== Proteome of human SU-DHL-6 diffuse large B cell lymphoma cells under DMSO vehicle [1-249 of 7969] ==

SU-DHL-6 is a human germinal center B cell-like diffuse large B cell lymphoma cell line. In this experiment it was cultured with DMSO vehicle as the control for treatments with DOT1L and EZH2 inhibitors. Whole-cell lysates were measured by label-free data-independent acquisition mass spectrometry.

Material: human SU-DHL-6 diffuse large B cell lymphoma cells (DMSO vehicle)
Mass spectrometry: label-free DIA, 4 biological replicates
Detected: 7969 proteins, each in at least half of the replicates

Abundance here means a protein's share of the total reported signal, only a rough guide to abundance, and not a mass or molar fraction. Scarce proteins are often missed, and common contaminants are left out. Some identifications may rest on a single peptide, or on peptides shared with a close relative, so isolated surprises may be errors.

{"rank": 1, "symbol": "H2BC5/H2BC14/H2BC12L/…", "protein name": "Histone H2B type 1-D", "amount (%)": 3.5}
{"rank": 2, "symbol": "POTEF/ACTB/ACTA1/…", "protein name": "POTE ankyrin domain family member F", "amount (%)": 2.5}
{"rank": 3, "symbol": "H4C1", "protein name": "Histone H4", "amount (%)": 2.2}
{"rank": 4, "symbol": "H2AX/H2AC21/H2AC4/…", "protein name": "Histone H2AX", "amount (%)": 1.9}
{"rank": 5, "symbol": "H3-7/H3-3A/H3C1/…", "protein name": "Histone H3-7", "amount (%)": 1.6}
{"rank": 6, "symbol": "H1-5/H1-6/H1-3/…", "protein name": "Histone H1.5", "amount (%)": 1.5}
{"rank": 7, "symbol": "ACTB/ACTA1/ACTG2/…", "protein name": "Actin, cytoplasmic 1", "amount (%)": 1.3}
{"rank": 8, "symbol": "ACTBL2", "protein name": "Beta-actin-like protein 2", "amount (%)": 1}
{"rank": 9, "symbol": "EEF1A2/EEF1A1", "protein name": "Elongation factor 1-alpha 2", "amount (%)": 0.96}
{"rank": 10, "symbol": "GAPDH", "protein name": "Glyceraldehyde-3-phosphate dehydrogenase", "amount (%)": 0.94}
{"rank": 11, "symbol": "HSP90AB1", "protein name": "Heat shock protein HSP 90-beta", "amount (%)": 0.74}
{"rank": 12, "symbol": "HSP90AA1", "protein name": "Heat shock protein HSP 90-alpha", "amount (%)": 0.72}
{"rank": 13, "symbol": "ENO1", "protein name": "Alpha-enolase", "amount (%)": 0.64}
{"rank": 14, "symbol": "PFN1", "protein name": "Profilin-1", "amount (%)": 0.63}
{"rank": 15, "symbol": "HSPA8", "protein name": "Heat shock cognate 71 kDa protein", "amount (%)": 0.62}
{"rank": 16, "symbol": "HNRNPA2B1", "protein name": "Heterogeneous nuclear ribonucleoproteins A2/B1", "amount (%)": 0.62}
{"rank": 17, "symbol": "TUBA4A/TUBA8/TUBA1C/…", "protein name": "Tubulin alpha-4A chain", "amount (%)": 0.61}
{"rank": 18, "symbol": "NPM1", "protein name": "Nucleophosmin", "amount (%)": 0.57}
{"rank": 19, "symbol": "PRDX1", "protein name": "Peroxiredoxin-1", "amount (%)": 0.54}
{"rank": 20, "symbol": "H1-3/H1-4/H1-2", "protein name": "Histone H1.3", "amount (%)": 0.53}
{"rank": 21, "symbol": "TUBA1C/TUBA1A/TUBA3E", "protein name": "Tubulin alpha-1C chain", "amount (%)": 0.49}
{"rank": 22, "symbol": "PGK1", "protein name": "Phosphoglycerate kinase 1", "amount (%)": 0.49}
{"rank": 23, "symbol": "PRDX2/PRDX1", "protein name": "Peroxiredoxin-2", "amount (%)": 0.49}
{"rank": 24, "symbol": "HNRNPA1", "protein name": "Heterogeneous nuclear ribonucleoprotein A1", "amount (%)": 0.44}
{"rank": 25, "symbol": "EEF1A1", "protein name": "Elongation factor 1-alpha 1", "amount (%)": 0.44}
{"rank": 26, "symbol": "UBA52/RPS27A/UBB/…", "protein name": "Ubiquitin-ribosomal protein eL40 fusion protein", "amount (%)": 0.42}
{"rank": 27, "symbol": "YWHAG/YWHAH/YWHAQ/…", "protein name": "14-3-3 protein gamma", "amount (%)": 0.41}
{"rank": 28, "symbol": "LDHB", "protein name": "L-lactate dehydrogenase B chain", "amount (%)": 0.4}
{"rank": 29, "symbol": "PKM", "protein name": "Pyruvate kinase PKM", "amount (%)": 0.39}
{"rank": 30, "symbol": "PTMA", "protein name": "Prothymosin alpha", "amount (%)": 0.39}
{"rank": 31, "symbol": "PPIA", "protein name": "Peptidyl-prolyl cis-trans isomerase A", "amount (%)": 0.36}
{"rank": 32, "symbol": "H2AC4/H2AC11/H2AC7/…", "protein name": "Histone H2A type 1-B/E", "amount (%)": 0.34}
{"rank": 33, "symbol": "SLC25A5/SLC25A6/SLC25A4/…", "protein name": "ADP/ATP translocase 2", "amount (%)": 0.34}
{"rank": 34, "symbol": "CFL1/DSTN/CFL2", "protein name": "Cofilin-1", "amount (%)": 0.34}
{"rank": 35, "symbol": "TPI1", "protein name": "Triosephosphate isomerase", "amount (%)": 0.34}
{"rank": 36, "symbol": "HSPD1", "protein name": "60 kDa heat shock protein, mitochondrial", "amount (%)": 0.33}
{"rank": 37, "symbol": "ALDOA", "protein name": "Fructose-bisphosphate aldolase A", "amount (%)": 0.33}
{"rank": 38, "symbol": "RPS4X", "protein name": "Small ribosomal subunit protein eS4, X isoform", "amount (%)": 0.32}
{"rank": 39, "symbol": "NCL", "protein name": "Nucleolin", "amount (%)": 0.31}
{"rank": 40, "symbol": "YWHAE/YWHAZ/YWHAG/…", "protein name": "14-3-3 protein epsilon", "amount (%)": 0.31}
{"rank": 41, "symbol": "HSP90B1/HSP90AB1", "protein name": "Endoplasmin", "amount (%)": 0.31}
{"rank": 42, "symbol": "VIM", "protein name": "Vimentin", "amount (%)": 0.31}
{"rank": 43, "symbol": "TUBB/TUBB4B/TUBB2A/…", "protein name": "Tubulin beta chain", "amount (%)": 0.3}
{"rank": 44, "symbol": "RPL15", "protein name": "Large ribosomal subunit protein eL15", "amount (%)": 0.3}
{"rank": 45, "symbol": "H3-3A/H3C1/H3C15", "protein name": "Histone H3.3", "amount (%)": 0.28}
{"rank": 46, "symbol": "EIF5A", "protein name": "Eukaryotic translation initiation factor 5A-1", "amount (%)": 0.27}
{"rank": 47, "symbol": "NME1/NME2", "protein name": "Nucleoside diphosphate kinase A", "amount (%)": 0.27}
{"rank": 48, "symbol": "H2AC21", "protein name": "Histone H2A type 2-B", "amount (%)": 0.26}
{"rank": 49, "symbol": "RPL5", "protein name": "Large ribosomal subunit protein uL18", "amount (%)": 0.26}
{"rank": 50, "symbol": "HNRNPK", "protein name": "Heterogeneous nuclear ribonucleoprotein K", "amount (%)": 0.26}
{"rank": 51, "symbol": "HNRNPR/SYNCRIP", "protein name": "Heterogeneous nuclear ribonucleoprotein R", "amount (%)": 0.25}
{"rank": 52, "symbol": "ECI1", "protein name": "Enoyl-CoA delta isomerase 1, mitochondrial", "amount (%)": 0.25}
{"rank": 53, "symbol": "RPL18", "protein name": "Large ribosomal subunit protein eL18", "amount (%)": 0.24}
{"rank": 54, "symbol": "SOD1", "protein name": "Superoxide dismutase [Cu-Zn]", "amount (%)": 0.24}
{"rank": 55, "symbol": "RPL10/RPL10L", "protein name": "Large ribosomal subunit protein uL16", "amount (%)": 0.24}
{"rank": 56, "symbol": "RPL13", "protein name": "Large ribosomal subunit protein eL13", "amount (%)": 0.24}
{"rank": 57, "symbol": "TUBB4A/TUBB4B", "protein name": "Tubulin beta-4A chain", "amount (%)": 0.24}
{"rank": 58, "symbol": "RAN", "protein name": "GTP-binding nuclear protein Ran", "amount (%)": 0.24}
{"rank": 59, "symbol": "HMGB1", "protein name": "High mobility group protein B1", "amount (%)": 0.24}
{"rank": 60, "symbol": "RPSA/RPSA2", "protein name": "Small ribosomal subunit protein uS2", "amount (%)": 0.24}
{"rank": 61, "symbol": "H1-6/H1-3/H1-4/…", "protein name": "Histone H1t", "amount (%)": 0.23}
{"rank": 62, "symbol": "EEF2/EFTUD2", "protein name": "Elongation factor 2", "amount (%)": 0.22}
{"rank": 63, "symbol": "HSPA5", "protein name": "Endoplasmic reticulum chaperone BiP", "amount (%)": 0.22}
{"rank": 64, "symbol": "PHYKPL", "protein name": "5-phosphohydroxy-L-lysine phospho-lyase", "amount (%)": 0.22}
{"rank": 65, "symbol": "RPS19", "protein name": "Small ribosomal subunit protein eS19", "amount (%)": 0.21}
{"rank": 66, "symbol": "RPL12", "protein name": "Large ribosomal subunit protein uL11", "amount (%)": 0.21}
{"rank": 67, "symbol": "RPS3A", "protein name": "Small ribosomal subunit protein eS1", "amount (%)": 0.2}
{"rank": 68, "symbol": "HNRNPU", "protein name": "Heterogeneous nuclear ribonucleoprotein U", "amount (%)": 0.2}
{"rank": 69, "symbol": "HNRNPC/HNRNPCL3/HNRNPCL1/…", "protein name": "Heterogeneous nuclear ribonucleoproteins C1/C2", "amount (%)": 0.19}
{"rank": 70, "symbol": "RPL7", "protein name": "Large ribosomal subunit protein uL30", "amount (%)": 0.19}
{"rank": 71, "symbol": "SHMT2", "protein name": "Serine hydroxymethyltransferase, mitochondrial", "amount (%)": 0.19}
{"rank": 72, "symbol": "HNRNPM", "protein name": "Heterogeneous nuclear ribonucleoprotein M", "amount (%)": 0.19}
{"rank": 73, "symbol": "RPS6", "protein name": "Small ribosomal subunit protein eS6", "amount (%)": 0.18}
{"rank": 74, "symbol": "RPS26/RPS26P11", "protein name": "Small ribosomal subunit protein eS26", "amount (%)": 0.18}
{"rank": 75, "symbol": "RPS3", "protein name": "Small ribosomal subunit protein uS3", "amount (%)": 0.18}
{"rank": 76, "symbol": "TKT", "protein name": "Transketolase", "amount (%)": 0.17}
{"rank": 77, "symbol": "YWHAZ", "protein name": "14-3-3 protein zeta/delta", "amount (%)": 0.17}
{"rank": 78, "symbol": "CCT8", "protein name": "T-complex protein 1 subunit theta", "amount (%)": 0.17}
{"rank": 79, "symbol": "SET/SETSIP", "protein name": "Protein SET", "amount (%)": 0.17}
{"rank": 80, "symbol": "RPL3/RPL3L", "protein name": "Large ribosomal subunit protein uL3", "amount (%)": 0.17}
{"rank": 81, "symbol": "HNRNPH1/HNRNPH2", "protein name": "Heterogeneous nuclear ribonucleoprotein H", "amount (%)": 0.17}
{"rank": 82, "symbol": "RPL10A", "protein name": "Large ribosomal subunit protein uL1", "amount (%)": 0.17}
{"rank": 83, "symbol": "HSPB1", "protein name": "Heat shock protein beta-1", "amount (%)": 0.17}
{"rank": 84, "symbol": "SERBP1", "protein name": "SERPINE1 mRNA-binding protein 1", "amount (%)": 0.16}
{"rank": 85, "symbol": "LDHA", "protein name": "L-lactate dehydrogenase A chain", "amount (%)": 0.16}
{"rank": 86, "symbol": "RPLP0/RPLP0P6", "protein name": "Large ribosomal subunit protein uL10", "amount (%)": 0.16}
{"rank": 87, "symbol": "PTBP1/PTBP3", "protein name": "Polypyrimidine tract-binding protein 1", "amount (%)": 0.16}
{"rank": 88, "symbol": "RPL28", "protein name": "Large ribosomal subunit protein eL28", "amount (%)": 0.16}
{"rank": 89, "symbol": "RPS17", "protein name": "Small ribosomal subunit protein eS17", "amount (%)": 0.16}
{"rank": 90, "symbol": "EEF1G", "protein name": "Elongation factor 1-gamma", "amount (%)": 0.16}
{"rank": 91, "symbol": "CCT2", "protein name": "T-complex protein 1 subunit beta", "amount (%)": 0.16}
{"rank": 92, "symbol": "RPL17", "protein name": "Large ribosomal subunit protein uL22", "amount (%)": 0.16}
{"rank": 93, "symbol": "RPL8", "protein name": "Large ribosomal subunit protein uL2", "amount (%)": 0.16}
{"rank": 94, "symbol": "RPL23", "protein name": "Large ribosomal subunit protein uL14", "amount (%)": 0.16}
{"rank": 95, "symbol": "H2AZ1/H2AZ2", "protein name": "Histone H2A.Z", "amount (%)": 0.16}
{"rank": 96, "symbol": "VDAC1", "protein name": "Non-selective voltage-gated ion channel VDAC1", "amount (%)": 0.16}
{"rank": 97, "symbol": "RPS13", "protein name": "Small ribosomal subunit protein uS15", "amount (%)": 0.16}
{"rank": 98, "symbol": "RPL31", "protein name": "Large ribosomal subunit protein eL31", "amount (%)": 0.15}
{"rank": 99, "symbol": "PDLIM1", "protein name": "PDZ and LIM domain protein 1", "amount (%)": 0.15}
{"rank": 100, "symbol": "NSF", "protein name": "Vesicle-fusing ATPase", "amount (%)": 0.15}
{"rank": 101, "symbol": "ALDOC/ALDOA/ALDOB", "protein name": "Fructose-bisphosphate aldolase C", "amount (%)": 0.15}
{"rank": 102, "symbol": "EIF4A2/EIF4A1", "protein name": "Eukaryotic initiation factor 4A-II", "amount (%)": 0.15}
{"rank": 103, "symbol": "RPS5", "protein name": "Small ribosomal subunit protein uS7", "amount (%)": 0.15}
{"rank": 104, "symbol": "TRA2B", "protein name": "Transformer-2 protein homolog beta", "amount (%)": 0.15}
{"rank": 105, "symbol": "YWHAB", "protein name": "14-3-3 protein beta/alpha", "amount (%)": 0.15}
{"rank": 106, "symbol": "RPL21", "protein name": "Large ribosomal subunit protein eL21", "amount (%)": 0.15}
{"rank": 107, "symbol": "HLA-E/HLA-B", "protein name": "HLA class I histocompatibility antigen, alpha chain E", "amount (%)": 0.15}
{"rank": 108, "symbol": "PDIA3", "protein name": "Protein disulfide-isomerase A3", "amount (%)": 0.15}
{"rank": 109, "symbol": "EZR", "protein name": "Ezrin", "amount (%)": 0.15}
{"rank": 110, "symbol": "SP100/HMGB1", "protein name": "Nuclear autoantigen Sp-100", "amount (%)": 0.15}
{"rank": 111, "symbol": "RPL14", "protein name": "Large ribosomal subunit protein eL14", "amount (%)": 0.15}
{"rank": 112, "symbol": "ARHGDIB", "protein name": "Rho GDP-dissociation inhibitor 2", "amount (%)": 0.14}
{"rank": 113, "symbol": "PGAM1", "protein name": "Phosphoglycerate mutase 1", "amount (%)": 0.14}
{"rank": 114, "symbol": "RPS23", "protein name": "Small ribosomal subunit protein uS12", "amount (%)": 0.14}
{"rank": 115, "symbol": "RPL4", "protein name": "Large ribosomal subunit protein uL4", "amount (%)": 0.14}
{"rank": 116, "symbol": "RPS9", "protein name": "Small ribosomal subunit protein uS4", "amount (%)": 0.14}
{"rank": 117, "symbol": "NONO", "protein name": "Non-POU domain-containing octamer-binding protein", "amount (%)": 0.14}
{"rank": 118, "symbol": "RPL22L1", "protein name": "Ribosomal protein eL22-like", "amount (%)": 0.14}
{"rank": 119, "symbol": "TCP1", "protein name": "T-complex protein 1 subunit alpha", "amount (%)": 0.14}
{"rank": 120, "symbol": "CCT6A", "protein name": "T-complex protein 1 subunit zeta", "amount (%)": 0.14}
{"rank": 121, "symbol": "HNRNPA3", "protein name": "Heterogeneous nuclear ribonucleoprotein A3", "amount (%)": 0.14}
{"rank": 122, "symbol": "PA2G4", "protein name": "Proliferation-associated protein 2G4", "amount (%)": 0.14}
{"rank": 123, "symbol": "HSPE1", "protein name": "10 kDa heat shock protein, mitochondrial", "amount (%)": 0.14}
{"rank": 124, "symbol": "RPS20", "protein name": "Small ribosomal subunit protein uS10", "amount (%)": 0.14}
{"rank": 125, "symbol": "LMNB1/LMNB2", "protein name": "Lamin-B1", "amount (%)": 0.14}
{"rank": 126, "symbol": "PCNA", "protein name": "Proliferating cell nuclear antigen", "amount (%)": 0.14}
{"rank": 127, "symbol": "PCBP1/PCBP2/PCBP3", "protein name": "Poly(rC)-binding protein 1", "amount (%)": 0.14}
{"rank": 128, "symbol": "RPS18", "protein name": "Small ribosomal subunit protein uS13", "amount (%)": 0.14}
{"rank": 129, "symbol": "HSPA9", "protein name": "Stress-70 protein, mitochondrial", "amount (%)": 0.13}
{"rank": 130, "symbol": "RAP1A/RAP1B", "protein name": "Ras-related protein Rap-1A", "amount (%)": 0.13}
{"rank": 131, "symbol": "RPS7", "protein name": "Small ribosomal subunit protein eS7", "amount (%)": 0.13}
{"rank": 132, "symbol": "MDH2", "protein name": "Malate dehydrogenase, mitochondrial", "amount (%)": 0.13}
{"rank": 133, "symbol": "HNRNPL", "protein name": "Heterogeneous nuclear ribonucleoprotein L", "amount (%)": 0.13}
{"rank": 134, "symbol": "RPS11", "protein name": "Small ribosomal subunit protein uS17", "amount (%)": 0.13}
{"rank": 135, "symbol": "STMN1/STMN2", "protein name": "Stathmin", "amount (%)": 0.13}
{"rank": 136, "symbol": "RPS2", "protein name": "Small ribosomal subunit protein uS5", "amount (%)": 0.13}
{"rank": 137, "symbol": "RPS25", "protein name": "Small ribosomal subunit protein eS25", "amount (%)": 0.13}
{"rank": 138, "symbol": "RPL19", "protein name": "Large ribosomal subunit protein eL19", "amount (%)": 0.13}
{"rank": 139, "symbol": "NOLC1", "protein name": "Nucleolar and coiled-body phosphoprotein 1", "amount (%)": 0.13}
{"rank": 140, "symbol": "RPS15A", "protein name": "Small ribosomal subunit protein uS8", "amount (%)": 0.13}
{"rank": 141, "symbol": "CORO1A", "protein name": "Coronin-1A", "amount (%)": 0.13}
{"rank": 142, "symbol": "EIF4A3/EIF4A2/EIF4A1", "protein name": "Eukaryotic initiation factor 4A-III", "amount (%)": 0.12}
{"rank": 143, "symbol": "RPL27A", "protein name": "Large ribosomal subunit protein uL15", "amount (%)": 0.12}
{"rank": 144, "symbol": "CANX", "protein name": "Calnexin", "amount (%)": 0.12}
{"rank": 145, "symbol": "HMGB2", "protein name": "High mobility group protein B2", "amount (%)": 0.12}
{"rank": 146, "symbol": "RPL13A/RPL13AP3", "protein name": "Large ribosomal subunit protein uL13", "amount (%)": 0.12}
{"rank": 147, "symbol": "SNRPG/SNRPGP15", "protein name": "Small nuclear ribonucleoprotein G", "amount (%)": 0.12}
{"rank": 148, "symbol": "HNRNPD", "protein name": "Heterogeneous nuclear ribonucleoprotein D0", "amount (%)": 0.12}
{"rank": 149, "symbol": "TXN", "protein name": "Thioredoxin", "amount (%)": 0.12}
{"rank": 150, "symbol": "CCT4", "protein name": "T-complex protein 1 subunit delta", "amount (%)": 0.12}
{"rank": 151, "symbol": "PRDX4/PRDX1", "protein name": "Peroxiredoxin-4", "amount (%)": 0.12}
{"rank": 152, "symbol": "SFPQ/NONO", "protein name": "Splicing factor, proline- and glutamine-rich", "amount (%)": 0.11}
{"rank": 153, "symbol": "RAB10/RAB8A/RAB1A/…", "protein name": "Ras-related protein Rab-10", "amount (%)": 0.11}
{"rank": 154, "symbol": "TPT1", "protein name": "Translationally-controlled tumor protein", "amount (%)": 0.11}
{"rank": 155, "symbol": "RPL7A", "protein name": "Large ribosomal subunit protein eL8", "amount (%)": 0.11}
{"rank": 156, "symbol": "TUFM", "protein name": "Elongation factor Tu, mitochondrial", "amount (%)": 0.11}
{"rank": 157, "symbol": "AHCY", "protein name": "Adenosylhomocysteinase", "amount (%)": 0.11}
{"rank": 158, "symbol": "RPL29", "protein name": "Large ribosomal subunit protein eL29", "amount (%)": 0.11}
{"rank": 159, "symbol": "RPL30", "protein name": "Large ribosomal subunit protein eL30", "amount (%)": 0.11}
{"rank": 160, "symbol": "LCP1", "protein name": "Plastin-2", "amount (%)": 0.11}
{"rank": 161, "symbol": "CXCR4", "protein name": "C-X-C chemokine receptor type 4", "amount (%)": 0.11}
{"rank": 162, "symbol": "CDC42", "protein name": "Cell division control protein 42 homolog", "amount (%)": 0.11}
{"rank": 163, "symbol": "RBBP7/RBBP4", "protein name": "Histone-binding protein RBBP7", "amount (%)": 0.11}
{"rank": 164, "symbol": "RPL34", "protein name": "Large ribosomal subunit protein eL34", "amount (%)": 0.11}
{"rank": 165, "symbol": "SRSF2/SRSF8", "protein name": "Serine/arginine-rich splicing factor 2", "amount (%)": 0.11}
{"rank": 166, "symbol": "XRCC5", "protein name": "X-ray repair cross-complementing protein 5", "amount (%)": 0.11}
{"rank": 167, "symbol": "NAP1L4/NAP1L1", "protein name": "Nucleosome assembly protein 1-like 4", "amount (%)": 0.11}
{"rank": 168, "symbol": "RPLP2", "protein name": "Large ribosomal subunit protein P2", "amount (%)": 0.11}
{"rank": 169, "symbol": "RPL6", "protein name": "Large ribosomal subunit protein eL6", "amount (%)": 0.11}
{"rank": 170, "symbol": "CALR", "protein name": "Calreticulin", "amount (%)": 0.11}
{"rank": 171, "symbol": "RPS16", "protein name": "Small ribosomal subunit protein uS9", "amount (%)": 0.11}
{"rank": 172, "symbol": "TPM4/TPM3/TPM2/…", "protein name": "Tropomyosin alpha-4 chain", "amount (%)": 0.11}
{"rank": 173, "symbol": "HNRNPAB", "protein name": "Heterogeneous nuclear ribonucleoprotein A/B", "amount (%)": 0.11}
{"rank": 174, "symbol": "HDGFL2", "protein name": "Hepatoma-derived growth factor-related protein 2", "amount (%)": 0.11}
{"rank": 175, "symbol": "MYH9/MYH10", "protein name": "Myosin-9", "amount (%)": 0.11}
{"rank": 176, "symbol": "GBE1", "protein name": "1,4-alpha-glucan-branching enzyme", "amount (%)": 0.11}
{"rank": 177, "symbol": "TRIM25", "protein name": "E3 ubiquitin/ISG15 ligase TRIM25", "amount (%)": 0.11}
{"rank": 178, "symbol": "CCT7", "protein name": "T-complex protein 1 subunit eta", "amount (%)": 0.1}
{"rank": 179, "symbol": "BLVRB", "protein name": "Flavin reductase (NADPH)", "amount (%)": 0.1}
{"rank": 180, "symbol": "RPS14", "protein name": "Small ribosomal subunit protein uS11", "amount (%)": 0.1}
{"rank": 181, "symbol": "RPL18A", "protein name": "Large ribosomal subunit protein eL20", "amount (%)": 0.1}
{"rank": 182, "symbol": "RANBP1", "protein name": "Ran-specific GTPase-activating protein", "amount (%)": 0.1}
{"rank": 183, "symbol": "PEBP1", "protein name": "Phosphatidylethanolamine-binding protein 1", "amount (%)": 0.099}
{"rank": 184, "symbol": "GDI2", "protein name": "Rab GDP dissociation inhibitor beta", "amount (%)": 0.099}
{"rank": 185, "symbol": "EFTUD2", "protein name": "116 kDa U5 small nuclear ribonucleoprotein component", "amount (%)": 0.098}
{"rank": 186, "symbol": "COX4I1", "protein name": "Cytochrome c oxidase subunit 4 isoform 1, mitochondrial", "amount (%)": 0.098}
{"rank": 187, "symbol": "HSPA4/HSPH1", "protein name": "Heat shock 70 kDa protein 4", "amount (%)": 0.097}
{"rank": 188, "symbol": "QPRT", "protein name": "Nicotinate-nucleotide pyrophosphorylase [carboxylating]", "amount (%)": 0.097}
{"rank": 189, "symbol": "IDH2", "protein name": "Isocitrate dehydrogenase [NADP], mitochondrial", "amount (%)": 0.097}
{"rank": 190, "symbol": "DDX5/DDX17", "protein name": "Probable ATP-dependent RNA helicase DDX5", "amount (%)": 0.096}
{"rank": 191, "symbol": "SRSF3", "protein name": "Serine/arginine-rich splicing factor 3", "amount (%)": 0.096}
{"rank": 192, "symbol": "NME2/NME2P1", "protein name": "Nucleoside diphosphate kinase B", "amount (%)": 0.096}
{"rank": 193, "symbol": "HSP90AB4P", "protein name": "Putative heat shock protein HSP 90-beta 4", "amount (%)": 0.095}
{"rank": 194, "symbol": "STMN2", "protein name": "Stathmin-2", "amount (%)": 0.093}
{"rank": 195, "symbol": "MCM7", "protein name": "DNA replication licensing factor MCM7", "amount (%)": 0.092}
{"rank": 196, "symbol": "CLTC", "protein name": "Clathrin heavy chain 1", "amount (%)": 0.092}
{"rank": 197, "symbol": "HINT1", "protein name": "Adenosine 5'-monophosphoramidase HINT1", "amount (%)": 0.092}
{"rank": 198, "symbol": "RPLP1", "protein name": "Large ribosomal subunit protein P1", "amount (%)": 0.092}
{"rank": 199, "symbol": "STIP1", "protein name": "Stress-induced-phosphoprotein 1", "amount (%)": 0.091}
{"rank": 200, "symbol": "SUMO2", "protein name": "Small ubiquitin-related modifier 2", "amount (%)": 0.091}
{"rank": 201, "symbol": "DUT", "protein name": "Deoxyuridine 5'-triphosphate nucleotidohydrolase, mitochondrial", "amount (%)": 0.091}
{"rank": 202, "symbol": "TLN1", "protein name": "Talin-1", "amount (%)": 0.09}
{"rank": 203, "symbol": "RPS10", "protein name": "Small ribosomal subunit protein eS10", "amount (%)": 0.09}
{"rank": 204, "symbol": "HLA-C/HLA-B", "protein name": "HLA class I histocompatibility antigen, C alpha chain", "amount (%)": 0.09}
{"rank": 205, "symbol": "PARP1", "protein name": "Poly [ADP-ribose] polymerase 1", "amount (%)": 0.09}
{"rank": 206, "symbol": "SRSF6/SRSF5/SRSF4", "protein name": "Serine/arginine-rich splicing factor 6", "amount (%)": 0.089}
{"rank": 207, "symbol": "TAGLN2", "protein name": "Transgelin-2", "amount (%)": 0.089}
{"rank": 208, "symbol": "PPIB", "protein name": "Peptidyl-prolyl cis-trans isomerase B", "amount (%)": 0.089}
{"rank": 209, "symbol": "PAICS", "protein name": "Bifunctional phosphoribosylaminoimidazole carboxylase/phosphoribosylaminoimidazole succinocarboxamide synthetase", "amount (%)": 0.089}
{"rank": 210, "symbol": "SLC25A3", "protein name": "Solute carrier family 25 member 3", "amount (%)": 0.089}
{"rank": 211, "symbol": "XRCC6", "protein name": "X-ray repair cross-complementing protein 6", "amount (%)": 0.087}
{"rank": 212, "symbol": "HNRNPF", "protein name": "Heterogeneous nuclear ribonucleoprotein F", "amount (%)": 0.087}
{"rank": 213, "symbol": "ITGB2", "protein name": "Integrin beta-2", "amount (%)": 0.086}
{"rank": 214, "symbol": "RPL27", "protein name": "Large ribosomal subunit protein eL27", "amount (%)": 0.086}
{"rank": 215, "symbol": "BCLAF1", "protein name": "Bcl-2-associated transcription factor 1", "amount (%)": 0.085}
{"rank": 216, "symbol": "PGD", "protein name": "6-phosphogluconate dehydrogenase, decarboxylating", "amount (%)": 0.085}
{"rank": 217, "symbol": "TALDO1", "protein name": "Transaldolase", "amount (%)": 0.085}
{"rank": 218, "symbol": "EEF1D", "protein name": "Elongation factor 1-delta", "amount (%)": 0.085}
{"rank": 219, "symbol": "RPL35A", "protein name": "Large ribosomal subunit protein eL33", "amount (%)": 0.084}
{"rank": 220, "symbol": "FEN1", "protein name": "Flap endonuclease 1", "amount (%)": 0.084}
{"rank": 221, "symbol": "RPL11", "protein name": "Large ribosomal subunit protein uL5", "amount (%)": 0.084}
{"rank": 222, "symbol": "RACK1", "protein name": "Small ribosomal subunit protein RACK1", "amount (%)": 0.083}
{"rank": 223, "symbol": "HMGN1", "protein name": "Non-histone chromosomal protein HMG-14", "amount (%)": 0.083}
{"rank": 224, "symbol": "RPS8", "protein name": "Small ribosomal subunit protein eS8", "amount (%)": 0.083}
{"rank": 225, "symbol": "ANP32B", "protein name": "Acidic leucine-rich nuclear phosphoprotein 32 family member B", "amount (%)": 0.082}
{"rank": 226, "symbol": "EEF1B2", "protein name": "Elongation factor 1-beta", "amount (%)": 0.082}
{"rank": 227, "symbol": "COPB2", "protein name": "Coatomer subunit beta'", "amount (%)": 0.082}
{"rank": 228, "symbol": "ASMTL", "protein name": "Probable bifunctional dTTP/UTP pyrophosphatase/methyltransferase protein", "amount (%)": 0.082}
{"rank": 229, "symbol": "KPNB1", "protein name": "Importin subunit beta-1", "amount (%)": 0.082}
{"rank": 230, "symbol": "RBMX/RBMXL1", "protein name": "RNA-binding motif protein, X chromosome", "amount (%)": 0.081}
{"rank": 231, "symbol": "SUPT16H", "protein name": "FACT complex subunit SPT16", "amount (%)": 0.081}
{"rank": 232, "symbol": "NASP", "protein name": "Nuclear autoantigenic sperm protein", "amount (%)": 0.08}
{"rank": 233, "symbol": "ATP5F1A", "protein name": "ATP synthase F(1) complex subunit alpha, mitochondrial", "amount (%)": 0.08}
{"rank": 234, "symbol": "DDX39A/DDX39B", "protein name": "ATP-dependent RNA helicase DDX39A", "amount (%)": 0.078}
{"rank": 235, "symbol": "PSMA1", "protein name": "Proteasome subunit alpha type-1", "amount (%)": 0.078}
{"rank": 236, "symbol": "KHDRBS1", "protein name": "KH domain-containing, RNA-binding, signal transduction-associated protein 1", "amount (%)": 0.078}
{"rank": 237, "symbol": "RPL35", "protein name": "Large ribosomal subunit protein uL29", "amount (%)": 0.077}
{"rank": 238, "symbol": "SNRPD1", "protein name": "Small nuclear ribonucleoprotein Sm D1", "amount (%)": 0.077}
{"rank": 239, "symbol": "WASHC4", "protein name": "WASH complex subunit 4", "amount (%)": 0.076}
{"rank": 240, "symbol": "ARF5/ARF4/ARF3/…", "protein name": "ADP-ribosylation factor 5", "amount (%)": 0.075}
{"rank": 241, "symbol": "CCT5", "protein name": "T-complex protein 1 subunit epsilon", "amount (%)": 0.074}
{"rank": 242, "symbol": "SNRPD3", "protein name": "Small nuclear ribonucleoprotein Sm D3", "amount (%)": 0.072}
{"rank": 243, "symbol": "EIF4A1", "protein name": "Eukaryotic initiation factor 4A-I", "amount (%)": 0.072}
{"rank": 244, "symbol": "WDR1", "protein name": "WD repeat-containing protein 1", "amount (%)": 0.072}
{"rank": 245, "symbol": "H2BC11", "protein name": "Histone H2B type 1-J", "amount (%)": 0.072}
{"rank": 246, "symbol": "MSN", "protein name": "Moesin", "amount (%)": 0.072}
{"rank": 247, "symbol": "MCM5", "protein name": "DNA replication licensing factor MCM5", "amount (%)": 0.072}
{"rank": 248, "symbol": "YWHAQ", "protein name": "14-3-3 protein theta", "amount (%)": 0.072}
{"rank": 249, "symbol": "ACTN4", "protein name": "Alpha-actinin-4", "amount (%)": 0.07}

Core histones, actins, translation elongation factor 1-alpha, glycolytic enzymes and HSP90 and HSP70 chaperones dominate the top. Vimentin, the intermediate filament of lymphoid and other mesenchymal-origin cells, is also among the most abundant proteins.